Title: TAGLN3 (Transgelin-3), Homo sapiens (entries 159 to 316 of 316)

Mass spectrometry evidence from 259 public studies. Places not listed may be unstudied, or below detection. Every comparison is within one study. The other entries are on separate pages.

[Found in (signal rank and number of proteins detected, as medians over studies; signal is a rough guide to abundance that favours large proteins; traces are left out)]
- bone marrow mesenchymal stromal cells [no. 4000 of 5800 (1 study)]
- embryoid bodies [no. 5200 of 9000 (1 study)]
- mesangial cells [no. 4600 of 6800 (1 study)]
- foreskin fibroblasts [no. 5400 of 9000 (1 study)]
- DAOY cells [no. 4900 of 7000 (1 study)]
- HCT116 cells [no. 5600 of 9000 (1 study)]
- EA.hy926 cells [no. 5300 of 7900 (2 studies, 4600 to 6000)]
- SK-MEL-147 cells [no. 5400 of 8000 (1 study)]
- kidney tubular epithelial cells [no. 5800 of 9200 (1 study)]
- SU.86.86 cells [no. 5400 of 7900 (1 study)]
- PC-3 cells [no. 5900 of 9000 (1 study)]

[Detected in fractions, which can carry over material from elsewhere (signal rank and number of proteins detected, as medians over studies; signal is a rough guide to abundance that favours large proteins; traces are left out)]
- iPSC-derived motor neurons, synaptosomes [no. 43 of 3300 (1 study)]
- brain, total lysate [no. 79 of 1100 (1 study)]
- hippocampus, lysis buffer extract [no. 190 of 4300 (1 study)]
- white matter, extracellular vesicles [no. 210 of 3500 (1 study)]
- cerebral cortex, synaptoneurosomes [no. 280 of 5400 (1 study)]
- frontal cortex, aggregate-depleted supernatant [no. 160 of 1500 (1 study)]
- hippocampus, RIPA buffer extract [no. 270 of 4200 (1 study)]
- NB-EBC1 cells, plasma membrane [no. 310 of 5000 (1 study)]
- angular gyrus, sarkosyl-insoluble fraction [no. 410 of 7500 (1 study)]
- frontal cortex, high-speed pellet [no. 160 of 1100 (1 study)]
- middle frontal gyrus, membranes [no. 220 of 1700 (1 study)]
- Brodmann area 39 cortex, sarkosyl-insoluble fraction [no. 190 of 1200 (1 study)]
- NCI-H2081 cells, culture medium [no. 220 of 1400 (1 study)]
- brain microvessels, microvessels [no. 240 of 1600 (1 study)]
- retina, lysis buffer extract [no. 410 of 4400 (1 study)]
- prefrontal cortex, extracellular vesicles [no. 190 of 820 (1 study)]
- fetal cortex cerebroids, cellular CHAPS-soluble fraction [no. 340 of 2700 (1 study)]
- brain, extracellular matrix [no. 230 of 1200 (1 study)]
- cerebral cortex, synaptosomes [no. 200 of 840 (1 study)]
- prefrontal cortex, large extracellular vesicles [no. 180 of 620 (1 study)]
- neuroblastoma xenograft, plasma membrane [no. 520 of 4400 (1 study)]
- iPSC-derived astrocytes, culture medium [no. 460 of 3100 (1 study)]
- angular gyrus, Sarkosyl-soluble fraction [no. 530 of 4000 (1 study)]
- iPSC-derived cortical neurons, insoluble fraction [no. 490 of 3200 (1 study)]
- NGP cells, plasma membrane [no. 670 of 5500 (1 study)]
- retina, RIPA buffer extract [no. 670 of 4600 (1 study)]
- brain, sarkosyl-insoluble fraction [no. 530 of 2500 (1 study)]
- frontal cortex, sarkosyl-insoluble fraction [no. 490 of 2100 (1 study)]
- IMR-5 cells, plasma membrane [no. 800 of 4500 (1 study)]
- cerebral cortex, microvessels [no. 960 of 6100 (1 study)]
- spinal cord, synaptoneurosomes [no. 930 of 5500 (1 study)]
- NBL-S cells, plasma membrane [no. 920 of 4800 (1 study)]
- SH-SY5Y cells, plasma membrane [no. 930 of 4600 (1 study)]
- brain white matter, myelin [no. 1200 of 4600 (1 study)]

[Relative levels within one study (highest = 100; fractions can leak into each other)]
- thyroid cancer cells 100, central nervous system cancer cell lines 21, soft tissue cancer cell lines 11, kidney cancer cell lines 9, down to prostate cancer cell lines 4
- HCC70 cells 100, HCC1937 cells 56, HCC1954 cells 54, HCC1569 cells 49, down to LCC2 cells 34
- HCC1937 cells 100, MDA-MB-231 cells 92, HCC1599 cells 70, HCC2157 cells 53, down to MDA-MB-453 cells 30
- cortical neurons 100, neural progenitor cells 25, induced pluripotent stem cells 1
- RPMI-7951 cells 100, A375 cells 89, SK-MEL-3 cells 44, G-361 cells 44, down to SK-MEL-1 cells 22
- TALL-104 cells 100, MOLT-16 cells 88, NALL-1 cells 84, P12-ICHIKAWA cells 65, down to KARPAS-45 cells 16
- COR-L24 cells 100, TT cells 30, KYSE-270 cells 4, SU.86.86 cells 2
- fractions of neural stem cells: nucleus 100, whole 39, cytosol 29

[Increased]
- human A375 melanoma cells | gemcitabine (20 nM, 24 h) vs untreated | 1.9-fold (n=3)
- human A375 melanoma cells | riboflavin-deficient vs 1 µM riboflavin medium, 144 h | 1.8-fold (n=5)
- human A375 melanoma cells | CR-1-31-B (10 nM, 36 h) vs DMSO | 1.6-fold (n=4)
- BRAF-inhibitor-resistant human A375R melanoma cells selected with PLX4032 | CR-1-31-B (10 nM, 36 h) vs DMSO | 1.7-fold (n=4)
- BRAF-inhibitor-resistant human A375R melanoma cells selected with PLX4032 vs human A375 melanoma cells | BRAF-inhibitor-resistant A375R vs parental A375, both DMSO-treated | 1.6-fold (n=4)
- primary human brain astrocytes cultured from healthy cortical tissue | SARS-CoV-2 infection vs mock | 1.8-fold (n=3)
- primary human brain astrocytes cultured from healthy cortical tissue | HIV-1 and SARS-CoV-2 co-infection vs mock | 1.9-fold (n=3)
- brain organoids derived from human induced pluripotent stem cells | prototypic OROV BeAn infection vs mock | 1.6-fold (n=3)
- human Calu-3 cells | SARS-CoV-2 infection (24 h) vs mock | 1.5-fold (n=3)
- human cerebral organoids derived from stem cells | day 25 vs day 0 of differentiation | 1.9-fold (n=4)
- human cerebral organoids derived from stem cells | day 43 vs day 0 of differentiation | 2.7-fold (n=4)
- human cerebral organoids derived from stem cells | day 70 vs day 0 of differentiation | 2.5-fold (n=4)
- human cerebral organoids derived from stem cells | day 120 vs day 0 of differentiation | 2-fold (n=4)
- cortical neurons differentiated from human induced pluripotent stem cells vs neural progenitor cells differentiated from human induced pluripotent stem cells | neurons vs neural progenitor cells | 3.1-fold (n=6)
- 10-week cortical organoids differentiated from human induced pluripotent stem cells vs human induced pluripotent stem cells (UCLiOO017-A-1 line) | cortical organoids (IDMA medium) vs undifferentiated iPSCs | 210-fold (n=3)
- 10-week cortical organoids differentiated from human induced pluripotent stem cells vs human induced pluripotent stem cells (UCLiOO017-A-1 line) | cortical organoids (BrainPhys medium) vs undifferentiated iPSCs | 130-fold (n=3)
- human neural stem cells differentiated in culture for 14 days vs human neural stem cells in culture | 14 days of differentiation (PBS) vs undifferentiated | 3-fold (n=3)
- human neocortex-derived neuroepithelial stem cell cultures | 30 days of differentiation vs undifferentiated stem cells | 16-fold (n=3)
- human neocortex-derived neuroepithelial stem cell cultures | 60 days of differentiation vs undifferentiated stem cells | 4.8-fold (n=3)
- human neocortex-derived neuroepithelial stem cell cultures | 90 days of differentiation vs undifferentiated stem cells | 16-fold (n=3)
- human neocortex-derived neuroepithelial stem cell cultures | 120 days of differentiation vs undifferentiated stem cells | 7.1-fold (n=2)
- embryoid bodies differentiated from human H9 embryonic stem cells vs human H9 embryonic stem cells | embryoid body differentiation vs undifferentiated stem cells | 1.4-fold (n=3)
- human EW-3 Ewing sarcoma cells with doxycycline-inducible EWSR1-ERG shRNA | doxycycline-induced EWSR1-ERG knockdown vs untreated | 1.7-fold (n=3)
- human gingival fibroblasts cultured in vitro | HSV-1 infection 48 h vs 0 h | 3.2-fold (n=3)
- human gingival fibroblasts cultured in vitro | HSV-1 infection 72 h vs 0 h | 1.9-fold (n=3)
- human Hs578T breast cancer cells | CD44 siRNA knockdown vs control | 2.1-fold (n=3)
- human HT-1080 cells | PSTK knockout vs wild type | 2.9-fold (n=5)
- proliferative early-passage human IMR90 lung fibroblasts | Inflachromene (5 days) vs untreated | 2.5-fold (n=3)
- human hiPSC-derived Ngn2-induced neurons vs human hiPSCs | Ngn2-induced neurons (18 days) vs hiPSCs | 39-fold (n=2)
- human iPSC-derived NGN2-induced glutamatergic neurons | differentiation time point 10 vs time point 1 | 14-fold (n=2)
- H9 human embryonic stem cells differentiating into induced neurons by NGN2 induction | day 1 vs day 0 of neuronal differentiation | 1.9-fold (n=2)
- H9 human embryonic stem cells differentiating into induced neurons by NGN2 induction | day 2 vs day 0 of neuronal differentiation | 3.6-fold (n=2)
- H9 human embryonic stem cells differentiating into induced neurons by NGN2 induction | day 4 vs day 0 of neuronal differentiation | 7.5-fold (n=2)
- H9 human embryonic stem cells differentiating into induced neurons by NGN2 induction | day 6 vs day 0 of neuronal differentiation | 22-fold (n=2); this study has 3 more such comparisons
- human iPSC-derived NGN2-induced glial-free excitatory neurons (igNeurons) differentiated from iPSCs | 9 days of differentiation vs undifferentiated iPSCs | 250-fold (n=3)
- human iPSC-derived NGN2-induced glial-free excitatory neurons (igNeurons) differentiated from iPSCs | day 40 neurons vs undifferentiated iPSCs | 78-fold (n=3)
- human iPSC-derived cells carrying doxycycline-inducible NGN2, cultured feeder-free | day 7 of neuronal induction vs undifferentiated iPSCs | 13-fold (n=3)
- human iPSC-derived cells carrying doxycycline-inducible NGN2, cultured feeder-free | day 14 of neuronal induction vs undifferentiated iPSCs | 9.6-fold (n=3)
- human KOLF2.1J iPSCs differentiated into neurons in culture | day 3 of neuronal differentiation vs undifferentiated iPSCs | 24-fold (n=5)
- human KOLF2.1J iPSCs differentiated into neurons in culture | day 7 of neuronal differentiation vs undifferentiated iPSCs | 140-fold (n=5)
- human KOLF2.1J iPSCs differentiated into neurons in culture | day 10 of neuronal differentiation vs undifferentiated iPSCs | 190-fold (n=5)
- human KOLF2.1J iPSCs differentiated into neurons in culture | day 14 of neuronal differentiation vs undifferentiated iPSCs | 190-fold (n=5); this study has 2 more such comparisons
- human NGN3-inducible iPSC-derived neurons (NGN3m line) differentiated in culture | day 1 vs day 0 of doxycycline-induced NGN3 differentiation | 7.7-fold (n=3)
- human NGN3-inducible iPSC-derived neurons (NGN3m line) differentiated in culture | day 3 vs day 0 of doxycycline-induced NGN3 differentiation | 62-fold (n=3)
- human NGN3-inducible iPSC-derived neurons (NGN3m line) differentiated in culture | day 5 vs day 0 of doxycycline-induced NGN3 differentiation | 350-fold (n=3)
- human NGN3-inducible iPSC-derived neurons (NGN3m line) differentiated in culture | day 5 vs day 3 of doxycycline-induced NGN3 differentiation | 5.4-fold (n=3)
- human Ff-I01 iPSCs differentiated into hepatocyte-like cells in 2D culture | day 4 of differentiation vs day 0 iPSCs | 2.7-fold (n=2)
- human JMSU1 bladder cancer cells | erdafitinib-resistant vs parental | 13-fold (n=3)
- human K029A melanoma cells | chronic BRAF-inhibitor resistant vs parental, both DMSO-treated | 7.3-fold (n=3)
- human LUHMES cells differentiated towards neurons in culture | day 15 of differentiation vs day 0, wild type | quantified only in WT day 15 (n=3)
- early-stage non-small cell lung cancer tumours | large cell neuroendocrine carcinoma vs adenocarcinoma | 5.5-fold (n=10)
- human iPSC-derived patterned motor neurons | differentiation time point 10 vs time point 1 | 8.2-fold (n=2)
- neural progenitor cells differentiated from human induced pluripotent stem cells vs human induced pluripotent stem cells | neural progenitor cells vs pluripotent stem cells | 66-fold (n=6)
- iPSC-derived neural stem cells from human donors | 3D neurosphere culture vs 2D monolayer culture | 2-fold (n=5)
- 3D neural stem cell spheroids derived from human SBAD2 iPSCs by neural induction vs human SBAD2 induced pluripotent stem cells | day 21 neural stem cells vs day 0 iPSCs | quantified only in D21 control (n=5)
- human PANC-1 pancreatic cancer cells | RMC-7977 (168 h) vs DMSO | 2.8-fold (n=3)
- human ReNcell neural stem cells differentiated into neurons | day 3 vs day 0 of neuronal induction, 2D culture | 2.7-fold (n=2)
- human ReNcell neural stem cells differentiated into neurons | day 8 vs day 0 of neuronal induction, 2D culture | 2.5-fold (n=2)
- human ReNcell neural stem cells differentiated into neurons | day 18 vs day 0 of neuronal induction, 2D culture | 2.5-fold (n=2)
- human SH-SY5Y neuroblastoma cells | differentiated vs undifferentiated, wild type | 2.1-fold (n=3)
- human SH-SY5Y neuroblastoma cells | differentiation for 10 days vs undifferentiated, wild type | 1.6-fold (n=3)
- patient-derived SU-DIPGXIII diffuse midline glioma cells | FB23-2 (8 µM, 24 h) vs DMSO | 1.9-fold (n=3)

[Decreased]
- human A375 melanoma cells | gemcitabine plus JNK-IN-8 vs gemcitabine alone | 2.1-fold (n=3)
- adrenal gland tissue from children | adrenocortical tumour vs normal adrenal tissue | 2.5-fold (n=32)
- brain microvessels isolated from post-mortem human cortex | development group (neonates and infants) vs children and adults | 6.1-fold (n=10)
- cerebral organoids (35-40 days in vitro) differentiated from human induced pluripotent stem cells | schizophrenia patient-derived vs healthy control-derived | 1.6-fold (n=8)
- embryoid bodies differentiated from human HS980 embryonic stem cells vs human HS980 embryonic stem cells | embryoid body differentiation vs undifferentiated stem cells | 1.3-fold (n=3)
- human HEK293T cells | MG132 vs DMSO in complete medium | 1.6-fold (n=4)
- human HT-1080 fibrosarcoma cells | RSL3 vs vehicle (DMSO) | 1.5-fold (n=3)
- NP-40-soluble fraction of human IMR90 lung fibroblasts | replicative senescent vs proliferative | 1.6-fold (n=4)
- NP-40-soluble fraction of human IMR90 lung fibroblasts | replicative senescent vs proliferative, both ATP-supplemented | 1.5-fold (n=4)
- human IMR90 lung fibroblasts | replicative senescent vs proliferative cells | 1.6-fold (n=4)
- small extracellular vesicles from the supernatant of human iPSC-derived astrocytes | JC polyomavirus infection (day 21) vs mock infection | 1.9-fold (n=4)
- human Ff-I01 iPSCs differentiated into hepatocyte-like cells in 2D culture | day 11 of differentiation vs day 0 iPSCs | 1.7-fold (n=3)
- human Ff-I01 iPSCs differentiated into hepatocyte-like cells in 2D culture | day 13 of differentiation vs day 0 iPSCs | 2-fold (n=3)
- human Ff-I01 iPSCs differentiated into hepatocyte-like cells in 2D culture | day 21 of differentiation vs day 0 iPSCs | 1.9-fold (n=3)
- human K029A melanoma cells | pitavastatin plus GGPP vs pitavastatin alone, in BRAF-inhibitor resistant cells | 1.4-fold (n=3)
- primary human myotubes differentiated in culture from skeletal muscle myoblasts in serum-free medium | day 10 vs day 1 of differentiation, without IGF1 | 2-fold (n=4)
- primary human myotubes differentiated in culture from skeletal muscle myoblasts in serum-free medium | day 10 vs day 1 of differentiation, with IGF1 | 2.4-fold (n=4)
- hSYN1::dTomato-positive cells FACS-sorted from telencephalic organoids grown from human H9 dual reporter stem cells | day 120 vs day 40 in hSYN1::dTomato+ neurons | 1.5-fold (n=3)
- human SH-SY5Y neuroblastoma cells | heterozygous USP7 knockout vs wild type, undifferentiated | 3.7-fold (n=3)
- human SH-SY5Y neuroblastoma cells | heterozygous USP7 knockout vs wild type, differentiated | 1.5-fold (n=3)
- human U-2 OS osteosarcoma cells | CPSF6 knockdown vs non-silencing control, both at 39 °C | 1.8-fold (n=4)
- human UM-Chor1 chordoma cells expressing Cas9 | TBXT-inhibiting DARPin D4 vs control DARPin E3_5, both with non-targeting sgRNA | 1.9-fold (n=3)
- human WaGa Merkel cell carcinoma cells | TA shRNA knockdown vs no knockdown, both with doxycycline for 9 days | 1.6-fold (n=3)
- human WaGa Merkel cell carcinoma cells | TA shRNA knockdown vs wild type (10 days) | 1.6-fold (n=3)
- human WI-38 fibroblast cells | aging vs control | 2.1-fold

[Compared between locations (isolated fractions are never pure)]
- extracellular vesicles isolated by density gradient from postmortem brain tissue of individuals with Alzheimer's disease | density fraction 7 (mitochondria-enriched EVs) vs fraction 4 (endo-lysosomal-enriched EVs) | 1.8-fold lower (n=8)
- extracellular vesicles isolated by density gradient from postmortem brain tissue of individuals with Alzheimer's disease | density fraction 8 vs fraction 1 | 2.6-fold lower (n=5)
- cortical brain tissue of healthy adult humans | isolated cerebral vessels vs bulk cortical tissue | 4.6-fold lower (n=4)
- FACS-sorted cells from human cerebral organoids carrying a DCX-YFP reporter | DCX-YFP high vs DCX-YFP negative cells, time point 1 | 12-fold higher (n=3)
- FACS-sorted cells from human cerebral organoids carrying a DCX-YFP reporter | DCX-YFP positive vs negative cells, time point 2 | 21-fold higher (n=3)
- FACS-sorted cells from human cerebral organoids carrying a DCX-YFP reporter | DCX-YFP positive vs negative cells, time point 3 | 11-fold higher (n=3)
- microdissected layers of human developing neocortex | cortical plate vs ventricular zone | 10-fold higher (n=4, technical repeats)
- Homo sapiens | tumor cell regions vs cancer-associated fibroblast regions | 3-fold lower (n=3)
- Homo sapiens iPSC-derived cortical neurons | neurites vs somata, wild-type ZNF804A | 1.7-fold higher (n=5)
- laser-microdissected formalin-fixed paraffin-embedded lung sections from people with idiopathic pulmonary fibrosis | blood vessels vs alveoli | 1.9-fold higher (n=3)
- human neural stem cells | nucleus vs whole cell input | 2.4-fold higher (n=4)
- human neural stem cells | nucleus vs cytosol | 3-fold higher (n=4)
- Homo sapiens | hSYN1::dTomato+ neurons vs SOX2::EGFP+ progenitors at day 40 | 3.6-fold higher (n=3)
- Homo sapiens | hSYN1::dTomato+ neurons vs SOX2::EGFP+ progenitors at day 60 | 1.8-fold higher (n=3)
- Homo sapiens | hSYN1::dTomato+ neurons vs SOX2::EGFP+ progenitors at day 90 | 1.7-fold higher (n=3)
- Homo sapiens | hSYN1::dTomato+ neurons vs SOX2::EGFP+ progenitors at day 120 | 2.2-fold higher (n=3)
- Homo sapiens | islets vs exocrine tissue, non-pregnant | 5.2-fold higher (n=6)
- Homo sapiens white matter | purified myelin vs white matter homogenate | 4.5-fold lower (n=2)